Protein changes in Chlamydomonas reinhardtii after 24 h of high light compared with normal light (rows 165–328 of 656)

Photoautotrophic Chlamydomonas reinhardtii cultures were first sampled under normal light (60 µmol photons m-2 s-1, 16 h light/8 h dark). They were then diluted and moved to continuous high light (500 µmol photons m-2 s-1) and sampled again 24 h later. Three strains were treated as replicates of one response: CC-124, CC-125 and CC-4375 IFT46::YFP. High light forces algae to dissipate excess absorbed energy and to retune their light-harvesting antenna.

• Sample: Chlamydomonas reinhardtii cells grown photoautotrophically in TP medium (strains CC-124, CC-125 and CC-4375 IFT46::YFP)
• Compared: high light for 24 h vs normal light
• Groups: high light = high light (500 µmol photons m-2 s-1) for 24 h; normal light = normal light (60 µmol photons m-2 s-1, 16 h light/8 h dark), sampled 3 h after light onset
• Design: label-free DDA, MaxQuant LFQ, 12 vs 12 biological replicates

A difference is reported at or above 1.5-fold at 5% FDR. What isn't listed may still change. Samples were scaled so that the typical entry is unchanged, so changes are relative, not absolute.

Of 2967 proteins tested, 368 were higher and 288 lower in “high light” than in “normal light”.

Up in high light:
• PDI6, Protein disulfide isomerase___(1 of 4) K09584 - protein disulfide-isomerase A6 (PDIA6, TXNDC7) [CHLRE_07g326600v5]	2.5x, q=0.001
• PFK1, Phosphofructokinase___(1 of 3) K00850 - 6-phosphofructokinase 1 (pfkA, PFK) [CHLRE_06g262900v5]	2.5x, q=1e-10
• ARS11, Arylsulfatase___(1 of 19) 3.1.6.1 - Arylsulfatase / Sulfatase [CHLRE_04g226550v5]	2.5x, q=7e-08
• CHLRE_17g702750v5, Short-chain dehydrogenase/reductase___(1 of 1) 1.1.1.102 - 3-dehydrosphinganine reductase / KTS reductase	2.5x, q=3e-06
• VPS4, AAA-ATPase of VPS4/SKD1 family___(1 of 1) K12196 - vacuolar protein-sorting-associated protein 4 (VPS4) [CHLRE_02g079300v5]	2.5x, q=4e-09
• GPD3, Glycerol-3-phosphate dehydrogenase/dihydroxyacetone-3-phosphate reductase___(1 of 3) K00006 - glycerol-3-phosphate dehydrogenase (NAD+) (GPD1) [CHLRE_01g053150v5]	2.5x, q=0.001
• GGK1, Glutamate 5-kinase___(1 of 3) 2.7.2.11 - Glutamate 5-kinase / Gamma-glutamyl kinase [CHLRE_17g705700v5]	2.5x, q=3e-06
• CHLRE_16g664050v5, (1 of 1) PF02893//PF16016 - GRAM domain (GRAM) // Domain of unknown function (DUF4782) (DUF4782)	2.5x, q=1e-06
• IFT121, Intraflagellar Transport Protein 121___(1 of 1) PTHR16517//PTHR16517:SF1 - TUBBY-RELATED // WD REPEAT-CONTAINING PROTEIN 35 [CHLRE_11g475000v5]	2.5x, q=1e-05
• VPS46, Subunit of the ESCRT-III complex___(1 of 1) K12197 - charged multivesicular body protein 1 (CHMP1, VPS46, DID2) [CHLRE_03g188500v5]	2.5x, q=7e-07
• CHLRE_03g177350v5, (1 of 4) PF11891 - Domain of unknown function (DUF3411) (DUF3411)	2.4x, q=2e-14
• GPX3, Glutathione peroxidase___(1 of 1) PTHR11592//PTHR11592:SF39 - GLUTATHIONE PEROXIDASE // SUBFAMILY NOT NAMED [CHLRE_03g197750v5]	2.4x, q=1e-10
• CHLRE_14g613950v5, ABC transporter___(1 of 2) 3.6.3.32 - Quaternary-amine-transporting ATPase	2.4x, q=5e-05
• EZY7, Early zygote expressed protein___(1 of 4) PF04232 - Stage V sporulation protein S (SpoVS) (SpoVS) [CHLRE_06g258850v5]	2.3x, q=7e-09
• CHLRE_14g618200v5, //unknown protein//	2.3x, q=0.0002
• CHLRE_09g394621v5, (1 of 4) KOG0993 - Rab5 GTPase effector Rabaptin-5	2.3x, q=1e-05
• CHLRE_08g363300v5, (1 of 1) 2.4.2.1//2.4.2.28 - Purine-nucleoside phosphorylase / PNPase // S-methyl-5-thioadenosine phosphorylase / MTAPase	2.3x, q=1e-05
• CHLRE_10g439700v5, RRM domain-containing protein	2.3x, q=5e-10
• CHLRE_06g298600v5, (1 of 17) PTHR13244 - ZINC FINGER MYND DOMAIN CONTAINING PROTEIN 10	2.3x, q=0.0001
• CHLRE_02g095650v5, (1 of 5) 1.14.13.114 - 6-hydroxynicotinate 3-monooxygenase / HNA-3-monooxygenase	2.3x, q=4e-05
• CHLRE_16g675602v5, (1 of 1) K12669 - oligosaccharyltransferase complex subunit gamma (OST3, OST6)	2.3x, q=1e-05
• NCL11, OctotricoPeptide Repeat Protein___(1 of 85) PTHR21228 - FAST LEU-RICH DOMAIN-CONTAINING [CHLRE_15g639650v5]	2.3x, q=1e-05
• CHLRE_08g368450v5, (1 of 1) K12667 - oligosaccharyltransferase complex subunit delta (ribophorin II) (SWP1, RPN2)	2.3x, q=1e-12
• UPT1, UDP-Arabinosyl mutase. .___(1 of 1) 5.4.99.30 - UDP-arabinopyranose mutase [Cre13.g565800.t1.2]	2.3x, q=9e-15
• CHLRE_04g217935v5, (1 of 1) K11886 - proteasome component ECM29 (ECM29)	2.2x, q=5e-06
• FAS2, Fasciclin-like protein___(1 of 10) PTHR10900 - PERIOSTIN-RELATED [CHLRE_12g492650v5]	2.2x, q=4e-06
• SE, predicted protein___(1 of 1) PTHR13165 - ARSENITE-RESISTANCE PROTEIN 2 [CHLRE_13g575900v5]	2.2x, q=0.0001
• CHLRE_11g476351v5, //unknown protein//	2.2x, q=5e-09
• CHLRE_16g679800v5, (1 of 2) PTHR17630//PTHR17630:SF43 - DIENELACTONE HYDROLASE // SUBFAMILY NOT NAMED	2.2x, q=3e-08
• CHLRE_12g483650v5, (1 of 3) PTHR11584//PTHR11584:SF316 - SERINE/THREONINE PROTEIN KINASE // SERINE/THREONINE-PROTEIN KINASE STN7, CHLOROPLASTIC	2.2x, q=3e-12
• CHLRE_14g631900v5, Similar to Putative Serine Protease___(1 of 1) K14648 - poly(U)-specific endoribonuclease (ENDOU, PP11)	2.2x, q=1e-07
• PDO2, Protein disulfide oxidoreductase___(1 of 3) PTHR13887 - GLUTATHIONE S-TRANSFERASE KAPPA [CHLRE_12g553700v5]	2.2x, q=8e-09
• IDH3, Isocitrate dehydrogenase, NADP-dependent___(1 of 1) 1.1.1.42 [CHLRE_04g214500v5]	2.1x, q=2e-05
• PHC43, Pherophorin-chlamydomonas homolog 43___(1 of 70) PF12499 - Pherophorin (DUF3707) [CHLRE_07g330750v5]	2.1x, q=1e-06
• SDC1, Serine decarboxylase___(1 of 1) 4.1.1.22 - Histidine decarboxylase / L-histidine carboxy-lyase [CHLRE_01g038250v5]	2.1x, q=1e-05
• UGD1, Similar to UDP-Glucose Dehydrogenase___(1 of 3) 1.1.1.22 - UDP-glucose 6-dehydrogenase [Cre07.g357200.t1.2]	2.1x, q=8e-07
• XRN1, 5 to 3 exoribonuclease___(1 of 1) K12618 - 5-3 exoribonuclease 1 (XRN1, SEP1, KEM1) [CHLRE_06g280050v5]	2.1x, q=1e-08
• CCT5, T-complex protein 1, epsilon subunit___(1 of 1) K09497 - T-complex protein 1 subunit epsilon (CCT5) [CHLRE_03g156750v5]	2.1x, q=8e-14
• CHLRE_12g535350v5, //unknown protein//	2.1x, q=8e-07
• CHLRE_14g626500v5, (1 of 15) PTHR22844 - F-BOX AND WD40 DOMAIN PROTEIN	2.1x, q=2e-11
• BIP1, Endoplasmic reticulum associated Hsp70 protein___(1 of 2) K09490 - heat shock 70kDa protein 5 (HSPA5, BIP) [CHLRE_02g080700v5]	2.1x, q=2e-11
• CHLD, Magnesium chelatase subunit D, chloroplast precursor___(1 of 1) K03404 - magnesium chelatase subunit D (chlD, bchD) [CHLRE_05g242000v5]	2.1x, q=8e-07
• RHM2, dTDP-glucose 4,6-dehydratase___(1 of 1) K12450 - UDP-glucose 4,6-dehydratase (RHM) [CHLRE_02g083800v5]	2.1x, q=7e-09
• CHLRE_11g482600v5, //unknown protein//	2.1x, q=4e-06
• CHLRE_10g439850v5, (1 of 1) PTHR10766//PTHR10766:SF37 - TRANSMEMBRANE 9 SUPERFAMILY PROTEIN // ENDOMEMBRANE PROTEIN 70 FAMILY PROTEIN	2.1x, q=2e-12
• CHLRE_01g007700v5, (1 of 1) 3.4.11.1//3.4.11.5 - Leucyl aminopeptidase / Peptidase S // Prolyl aminopeptidase / Proline iminopeptidase	2.1x, q=0.0003
• CHLRE_03g179901v5, //unknown protein//	2.1x, q=8e-06
• CTR1, CTR type copper ion transporter___(1 of 2) K14686 - solute carrier family 31 (copper transporter), member 1 (SLC31A1, CTR1) [Cre13.g570600.t1.2]	2.1x, q=0.01
• CHLRE_02g143367v5, //unknown protein//	2x, q=0.001
• PRORS1, organellar class II (G, H, P and S) aminoacyl tRNA synthetase___(1 of 1) PTHR11451//PTHR11451:SF6 - TRNA SYNTHETASE-RELATED // SUBFAMILY NOT NAMED [CHLRE_09g406200v5]	2x, q=9e-08
• CHLRE_03g167924v5, (1 of 1) PTHR11035//PTHR11035:SF3 - PTPLA DOMAIN PROTEIN // VERY-LONG-CHAIN (3R)-3-HYDROXYACYL-[ACYL-CARRIER PROTEIN] DEHYDRATASE HPO-8	2x, q=0.007
• DHC9, Axonemal inner arm dynein heavy chain, dynein c (monomeric)___(1 of 4) PTHR10676:SF242 - DYNEIN HEAVY CHAIN 3, AXONEMAL [CHLRE_02g141606v5]	2x, q=6e-07
• APT1, Acid phosphatase___(1 of 1) K01078 - acid phosphatase (E3.1.3.2) [CHLRE_01g002050v5]	2x, q=0.0002
• CHLRE_09g403034v5, Isochorismatase-like domain-containing protein	2x, q=2e-06
• CCP1 [CHLRE_04g223300v5]	2x, q=1e-08
• CHLRE_08g384864v5, (1 of 1) PF00018 - SH3 domain (SH3_1)	2x, q=3e-08
• CHLRE_04g217934v5, Uncharacterized protein	2x, q=0.0003
• PLAP3, Plastid lipid associated protein___(1 of 16) PF04755 - PAP_fibrillin (PAP_fibrillin) [CHLRE_14g618050v5]	2x, q=3e-07
• CHLRE_04g215600v5, (1 of 1) PTHR32183:SF6 - THIOCYANATE METHYLTRANSFERASE 1-RELATED	2x, q=4e-07
• CHLRE_06g282900v5, (1 of 1) K09288 - coiled-coil domain-containing protein 6 (CCDC6, PTC)	2x, q=0.0008
• CHLRE_09g389912v5, (1 of 1) K14018 - phospholipase A-2-activating protein (PLAA, DOA1, UFD3)	2x, q=6e-14
• NSS3, Sodium:solute symporter___(1 of 1) PTHR11819//PTHR11819:SF159 - SODIUM/SOLUTE SYMPORTER // SUBFAMILY NOT NAMED [CHLRE_13g573900v5]	2x, q=2e-06
• ATS2, ATP-sulfurylase___(1 of 2) 2.7.7.4 - Sulfate adenylyltransferase / Sulfurylase [CHLRE_02g107450v5]	2x, q=2e-09
• CCP2 [Cre04.g222750.t1.1]	2x, q=2e-05
• CHLRE_12g513600v5, (1 of 1) K12795 - suppressor of G2 allele of SKP1 (SUGT1, SGT1)	2x, q=7e-05
• HDA10, Histone deacetylase___(1 of 1) PTHR10625//PTHR10625:SF119 - HISTONE DEACETYLASE // SUBFAMILY NOT NAMED [CHLRE_11g477800v5]	2x, q=4e-06
• SOM4, S-adenosyl-L-methionine-dependent O-methyltransferase___(1 of 4) PTHR13600:SF12 - LEUCINE CARBOXYL METHYLTRANSFERASE [CHLRE_11g478300v5]	2x, q=4e-05
• HAD1, Halo-acid dehalogenase-like hydrolase___(1 of 1) PTHR18901//PTHR18901:SF27 - 2-DEOXYGLUCOSE-6-PHOSPHATE PHOSPHATASE 2 // SUBFAMILY NOT NAMED [CHLRE_06g311850v5]	2x, q=0.005
• CHLRE_06g263700v5, //unknown protein//	1.9x, q=0.03
• CHLRE_01g004900v5, Similar to Putatative Protease/Amidase___(1 of 3) PTHR11019//PTHR11019:SF1 - THIJ/PFPI // SUBFAMILY NOT NAMED	1.9x, q=1e-05
• FAP40, Hydroxyproline-rich Flagellar Associated Protein 40___(1 of 5) PTHR16631:SF9 - GLUCAN 1,3-BETA-GLUCOSIDASE [CHLRE_16g693500v5]	1.9x, q=7e-05
• CCT6, T-complex protein 1, zeta subunit___(1 of 1) K09498 - T-complex protein 1 subunit zeta (CCT6) [CHLRE_09g397200v5]	1.9x, q=4e-13
• ROC23, Rythm Of Chloroplast 23___(1 of 2) PTHR23181 - RHO GTPASE ACTIVATING PROTEIN [CHLRE_12g548900v5]	1.9x, q=1e-05
• SMT1, Sterol-C24-methyltransferase___(1 of 1) 2.1.1.143 - 24-methylenesterol C-methyltransferase / SMT(2) [CHLRE_12g500500v5]	1.9x, q=7e-07
• YKT6, Endosomal R-SNARE protein, Yky6-family (R.II)___(1 of 1) K08516 - synaptobrevin homolog YKT6 (YKT6) [CHLRE_17g728150v5]	1.9x, q=7e-07
• CHLRE_08g363874v5, (1 of 5) 2.7.9.4 - Alpha-glucan, water dikinase / Starch-related R1 protein	1.9x, q=0.008
• CHLRE_04g213905v5, (1 of 2) K13091 - RNA-binding protein 39 (RBM39, RNPC2)	1.9x, q=0.004
• VLE1, Sporangin___(1 of 13) 3.4.21.62 - Subtilisin [Cre01.g049950.t1.1]	1.9x, q=0.01
• ASA4, Mitochondrial F1F0 ATP synthase associated protein 4 [CHLRE_13g581600v5]	1.9x, q=2e-13
• ATF1 [CHLRE_08g375500v5]	1.9x, q=4e-05
• CHLRE_10g446900v5, (1 of 1) K12862 - pleiotropic regulator 1 (PLRG1, PRL1, PRP46)	1.9x, q=0.0007
• IPB3, Importin beta, RAN-binding protein 7,8___(1 of 1) PTHR10997//PTHR10997:SF18 - IMPORTIN-7, 8, 11 // D-IMPORTIN 7/RANBP7 [CHLRE_13g562450v5]	1.9x, q=3e-08

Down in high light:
• CHLRE_09g395362v5, (1 of 5) 1.13.11.75 - All-trans-8-apo-beta-carotenal 15,15-oxygenase / 8-apo-beta-carotenal 15,15-oxygenase	2.2x, q=0.002
• RPT4, 26S proteasome regulatory subunit___(1 of 1) K03064 - 26S proteasome regulatory subunit T4 (PSMC6, RPT4) [CHLRE_17g710150v5]	2.2x, q=1e-13
• CGL59, Conserved in the Green Lineage [CHLRE_06g280650v5]	2.2x, q=1e-06
• CGL129, Conserved in the Green Lineage___(1 of 1) PTHR33222//PTHR33222:SF4 - FAMILY NOT NAMED // PROTEIN CURVATURE THYLAKOID 1A, CHLOROPLASTIC [CHLRE_05g233950v5]	2.2x, q=1e-05
• CHLRE_06g278116v5, //unknown protein//	2.2x, q=8e-05
• CHLRE_05g246900v5, (1 of 2) PF13473 - Cupredoxin-like domain (Cupredoxin_1)	2.1x, q=3e-08
• AEP1, Aldose-1-epimerase___(1 of 1) 5.1.3.3 - Aldose 1-epimerase / Mutarotase [CHLRE_06g262050v5]	2.1x, q=1e-07
• CHLRE_01g017600v5, Putative quinoprotein___(1 of 11) PF13360 - PQQ-like domain (PQQ_2)	2.1x, q=5e-10
• PIN4, Peptidyl-prolyl cis-trans isomerase, parvulin-type___(1 of 1) K09578 - peptidyl-prolyl cis-trans isomerase NIMA-interacting 1 (PIN1) [CHLRE_16g671900v5]	2.1x, q=2e-07
• PSAF, Photosystem I reaction center subunit III, chloroplastic [P12356]	2.1x, q=8e-09
• MAA7, Tryptophan synthase beta subunit___(1 of 1) K01696 - tryptophan synthase beta chain (trpB) [CHLRE_03g161400v5]	2.1x, q=1e-09
• psbH, Photosystem II reaction center protein H [P22666]	2.1x, q=4e-06
• IFT52, Intraflagellar transport protein 52___(1 of 1) PTHR12969 - NGD5/OSM-6/IFT52 [CHLRE_04g219250v5]	2.1x, q=2e-08
• IFT74, Intraflagellar transport protein 74 [Q6RCE1]	2.1x, q=4e-06
• PTC1, Low-affinity phosphate transporter___(1 of 1) K14430 - phosphate transporter (PHO87_91) [CHLRE_06g251650v5]	2.1x, q=6e-08
• CHLRE_17g702950v5, GPR1/FUN34/YaaH family membrane protein___(1 of 5) PTHR30178 - INNER MEMBRANE PROTEIN YAAH	2.1x, q=0.008
• CHLRE_13g587000v5, (1 of 1) K14782 - protein AATF/BFR2 (AATF, BFR2)	2.1x, q=8e-05
• UPF1, UPF1-like RNA helicase, NMD protein___(1 of 1) PTHR10887:SF378 - REGULATOR OF NONSENSE TRANSCRIPTS 1 HOMOLOG [CHLRE_02g092500v5]	2x, q=9e-10
• NAB1 [Cre06.g268600.t1.2]	2x, q=7e-07
• CHLRE_17g722650v5, //unknown protein//	2x, q=0.0001
• LHCA2, Light-harvesting protein of photosystem I___(1 of 24) PTHR21649 - CHLOROPHYLL A/B BINDING PROTEIN [CHLRE_12g508750v5]	2x, q=3e-09
• CHLRE_06g304800v5, (1 of 1) PTHR11216//PTHR11216:SF61 - EH DOMAIN // GH06923P	2x, q=4e-10
• TSV1, Valyl-tRNA synthetase___(1 of 1) PTHR11946:SF76 - ATP BINDING/VALINE-TRNA LIGASE/AMINOACYL-TRNA LIGASE [CHLRE_07g350500v5]	2x, q=1e-05
• FAP352, Flagellar Associated Protein 352___(1 of 1) K08293 - mitogen-activated protein kinase [CHLRE_13g607300v5]	2x, q=9e-06
• CHLRE_06g278255v5, //unknown protein//	2x, q=1e-10
• CHLRE_08g358552v5, //unknown protein//	2x, q=0.0003
• LHCA5, Light-harvesting protein 5 of photosystem I___(1 of 2) K08910 - light-harvesting complex I chlorophyll a/b binding protein 4 (LHCA4) [Cre10.g425900.t1.2]	2x, q=2e-09
• LHCBM8, Light-harvesting Chlorophyll a/b binding protein of LHCII___(1 of 6) K08912 - light-harvesting complex II chlorophyll a/b binding protein 1 (LHCB1) [CHLRE_06g284250v5]	2x, q=2e-07
• CHLRE_12g550700v5, (1 of 1) 2.1.2.2 - Phosphoribosylglycinamide formyltransferase / Glycinamide ribonucleotide transformylase	2x, q=0.0001
• TEF4, Rhodanese-like protein___(1 of 25) PF00581 - Rhodanese-like domain (Rhodanese) [CHLRE_02g111450v5]	2x, q=0.004
• CST2, Chlamydomonas-specific membrane transporter of unknown function [CHLRE_13g571500v5]	2x, q=0.02
• FAP254, Ankyrin Repeat Flagellar Associated Protein 254___(1 of 34) PTHR24198 - ANKYRIN REPEAT AND PROTEIN KINASE DOMAIN-CONTAINING PROTEIN [CHLRE_14g625500v5]	2x, q=0.0007
• ASK1, Aspartate kinase___(1 of 1) K00928 - aspartate kinase (lysC) [CHLRE_10g458500v5]	2x, q=0.0001
• CHLRE_14g613800v5, //unknown protein//	2x, q=0.02
• CHLRE_06g278142v5, (1 of 1) K14441 - ribosomal protein S12 methylthiotransferase	1.9x, q=2e-09
• CHLRE_06g278165v5, (1 of 37) 3.4.24.38 - Gametolysin / Lysin	1.9x, q=3e-07
• CHLRE_03g164300v5, //unknown protein//	1.9x, q=1e-05
• CHLRE_03g158050v5, Phosphoprotein phosphatase 2C-related___(1 of 2) PTHR12320//PTHR12320:SF7 - PROTEIN PHOSPHATASE 2C // PROTEIN PHOSPHATASE 2C 26-RELATED	1.9x, q=0.002
• GGPS, Geranylgeranyl pyrophosphate synthase, putative chloroplast precursor___(1 of 1) 2.5.1.29 - Geranylgeranyl diphosphate synthase / Geranylgeranyl-PP synthetase [CHLRE_12g484200v5]	1.9x, q=4e-06
• CHLRE_06g309717v5, (1 of 1) PTHR12735//PTHR12735:SF22 - BOLA-LIKE PROTEIN-RELATED // SUBFAMILY NOT NAMED	1.9x, q=3e-05
• psaA, Photosystem I P700 chlorophyll a apoprotein A1 [P12154]	1.9x, q=4e-09
• LEU1S, Isopropylmalate dehydratase, small subunit___(1 of 1) K01704 - 3-isopropylmalate/(R)-2-methylmalate dehydratase small subunit (leuD) [Cre06.g252650.t1.2]	1.9x, q=9e-06
• CPL8, Conserved in the Plant Lineage___(1 of 1) PTHR13343//PTHR13343:SF16 - CREG1 PROTEIN // SUBFAMILY NOT NAMED [CHLRE_12g520200v5]	1.9x, q=2e-07
• CHLRE_06g295500v5, //unknown protein//	1.9x, q=0.0002
• CHLRE_12g501550v5, //unknown protein//	1.9x, q=7e-08
• FAD5A, Delta-9 desaturase___(1 of 2) K00507 - stearoyl-CoA desaturase (delta-9 desaturase) (SCD, desC) [CHLRE_09g397250v5]	1.9x, q=1e-05
• CHLRE_12g492350v5, (1 of 2) PTHR21530 - PHEROMONE SHUTDOWN PROTEIN	1.9x, q=4e-05
• CHLRE_17g712300v5, //unknown protein//	1.9x, q=9e-09
• ACC1, Acetyl-CoA carboxylase___(1 of 1) K01962 - acetyl-CoA carboxylase carboxyl transferase subunit alpha (accA) [CHLRE_12g519100v5]	1.9x, q=5e-10
• CHLRE_14g612800v5, //unknown protein//	1.9x, q=9e-06
• CHLRE_09g413750v5, Putative aminotransferase___(1 of 1) 2.6.1.48 - 5-aminovalerate transaminase / Delta-aminovalerate transaminase	1.9x, q=3e-05
• LHCA7, Light-harvesting protein of photosystem I___(1 of 3) K08911 - light-harvesting complex I chlorophyll a/b binding protein 5 (LHCA5) [Cre16.g687900.t1.2]	1.9x, q=2e-09
• GCH2, Putative GTP cyclohydrolase___(1 of 2) 3.5.4.25 - GTP cyclohydrolase II [CHLRE_09g393900v5]	1.9x, q=4e-08
• LEU1, Isopropylmalate dehydratase, large subunit___(1 of 1) K01703 - 3-isopropylmalate/(R)-2-methylmalate dehydratase large subunit (leuC) [CHLRE_01g004500v5]	1.9x, q=7e-06
• DHC2, Axonemal Dynein Heavy Chain 2___(1 of 1) PTHR10676//PTHR10676:SF137 - DYNEIN HEAVY CHAIN FAMILY PROTEIN // DYNEIN HEAVY CHAIN 1, AXONEMAL [CHLRE_09g392282v5]	1.9x, q=1e-05
• psbC, Photosystem II CP43 reaction center protein [P10898]	1.9x, q=6e-08
• CHLRE_03g194150v5, (1 of 1) PTHR21686:SF12 - DEOXYNUCLEOTIDYLTRANSFERASE TERMINAL-INTERACTING PROTEIN 2	1.8x, q=9e-05
• LHCBM1, Light-harvesting Chlorophyll a/b binding protein of LHCII___(1 of 3) K08913 - light-harvesting complex II chlorophyll a/b binding protein 2 (LHCB2) [Cre01.g066917.t1.1]	1.8x, q=2e-10
• CHLRE_16g682750v5, //unknown protein//	1.8x, q=2e-05
• CHLRE_06g300550v5, (1 of 14) PF02493 - MORN repeat (MORN)	1.8x, q=2e-09
• FLVA, thylakoid flavodiiron protein___(1 of 2) 1.5.3.22 - Coenzyme F420H(2) oxidase [CHLRE_12g531900v5]	1.8x, q=0.0007
• CHLRE_03g199535v5, low molecular mass early light-induced protein___(1 of 5) PTHR14154//PTHR14154:SF14 - UPF0041 BRAIN PROTEIN 44-RELATED // SUBFAMILY NOT NAMED	1.8x, q=0.0002
• HEL58, DEAD/DEAH box helicase___(1 of 5) K12823 - ATP-dependent RNA helicase DDX5/DBP2 (DDX5, DBP2) [CHLRE_12g540200v5]	1.8x, q=9e-05
• psbA, Photosystem II protein D1 [P07753]	1.8x, q=5e-06
• CHLRE_16g692901v5, (1 of 3) PTHR13748//PTHR13748:SF43 - COBW-RELATED // SUBFAMILY NOT NAMED	1.8x, q=1e-07
• CGL43, Putative RNA binding protein with S1 domain___(1 of 2) PTHR23270 - PROGRAMMED CELL DEATH PROTEIN 11 PRE-RRNA PROCESSING PROTEIN RRP5 [CHLRE_03g148950v5]	1.8x, q=3e-06
• PGRL1, Proton-gradient related-like___(1 of 1) PTHR31032//PTHR31032:SF1 - FAMILY NOT NAMED // PGR5-LIKE PROTEIN 1A, CHLOROPLASTIC-RELATED [CHLRE_07g340200v5]	1.8x, q=2e-11
• FAP148, Cation Channel Domain Flagellar Associated Protein 148___(1 of 1) PTHR22847//PTHR22847:SF493 - WD40 REPEAT PROTEIN // SUBFAMILY NOT NAMED [CHLRE_10g434600v5]	1.8x, q=0.0001
• PSAH, Photosystem I reaction center subunit VI, chloroplastic [P13352]	1.8x, q=2e-06
• PSAN, Photosystem I reaction center subunit N___(1 of 1) K02701 - photosystem I subunit PsaN (psaN) [Cre02.g082500.t1.1]	1.8x, q=1e-10
• CHLRE_12g555500v5, (1 of 1) 2.4.2.21 - Nicotinate-nucleotide--dimethylbenzimidazole phosphoribosyltransferase / phosphoribosyltransferase	1.8x, q=0.01
• GPX1, Glutathione peroxidase, selenoprotein___(1 of 4) 1.11.1.9 - Glutathione peroxidase [CHLRE_02g078300v5]	1.8x, q=1e-05
• NOP1, Nucleolar protein, Component of C/D snoRNPs___(1 of 1) K14563 - rRNA 2-O-methyltransferase fibrillarin (NOP1, FBL) [CHLRE_02g077300v5]	1.8x, q=4e-06
• CHLRE_01g010848v5, Pyridoxal phosphate homeostasis protein	1.8x, q=7e-07
• PDY1, Proline dehydrogenase___(1 of 2) 1.5.5.2 - Proline dehydrogenase [CHLRE_01g036850v5]	1.8x, q=0.0003
• CHLRE_08g368700v5, SET domain-containing protein	1.8x, q=4e-05
• PSAK, Photosystem I reaction center subunit psaK, chloroplastic [P14225]	1.8x, q=4e-06
• LHCA1 [Cre06.g283050.t1.2]	1.8x, q=1e-07
• CHLRE_03g207825v5, (1 of 1) K03241 - translation initiation factor eIF-2B subunit gamma (EIF2B3)	1.8x, q=2e-09
• GDH1, Glutamate dehydrogenase___(1 of 2) 1.4.1.3 [Cre09.g388800.t1.2]	1.8x, q=0.0003
• SS4, Soluble starch synthase___(1 of 2) PTHR12526:SF304 - STARCH SYNTHASE 4, CHLOROPLASTIC/AMYLOPLASTIC-RELATED [CHLRE_16g665800v5]	1.8x, q=1e-08
• SELD, Selenophosphate synthetase___(1 of 1) 2.7.9.3 - Selenide, water dikinase / Selenophosphate synthetase [CHLRE_13g562501v5]	1.8x, q=0.0007